Rattus norvegicus Capn11 – Calpain 11

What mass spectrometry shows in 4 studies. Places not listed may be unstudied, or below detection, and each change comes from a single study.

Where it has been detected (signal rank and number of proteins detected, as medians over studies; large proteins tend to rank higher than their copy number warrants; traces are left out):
• spermatids [no. 570 of 4200 (1 study)]
• spermatocytes [no. 890 of 4300 (1 study)]
• testis [no. 1700 of 2900 (3 studies, 1500 to 2600)]

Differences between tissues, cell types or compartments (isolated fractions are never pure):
• testis vs liver, both fresh frozen, in Rattus norvegicus: quantified only in testis frozen (n=4)
• testis vs kidney, in Rattus norvegicus: quantified only in testis (n=4)